Toxoplasma gondii TGGT1_314400 3-methyl-2-oxobutanoate dehydrogenase (2-methylpropanoyl-transferring)

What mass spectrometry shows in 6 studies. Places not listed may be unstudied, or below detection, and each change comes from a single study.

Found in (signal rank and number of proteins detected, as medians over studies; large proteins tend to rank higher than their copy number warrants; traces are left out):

- cultured cells: #370 of 2600 (1 study)
- tachyzoites: #660 of 4400 (3 studies, 420 to 760)

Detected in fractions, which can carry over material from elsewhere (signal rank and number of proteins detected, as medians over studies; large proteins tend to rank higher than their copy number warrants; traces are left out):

- tachyzoites, secreted proteins: #99 of 610 (1 study)

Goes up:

- Toxoplasma gondii infection vs uninfected [cultured human cells]: quantified only in infected (n=6)